Kryptolebias marmoratus uncharacterized protein LOC108234508 (XP_017269215.1)

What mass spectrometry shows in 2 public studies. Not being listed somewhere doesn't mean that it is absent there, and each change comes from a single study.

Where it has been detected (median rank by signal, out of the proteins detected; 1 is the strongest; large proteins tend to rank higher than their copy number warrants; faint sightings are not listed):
forebrain [rank 260 of 1200 (1 study)]
brain [rank 270 of 810 (1 study)]
gonad [rank 240 of 370 (1 study)]
liver [rank 500 of 800 (1 study)]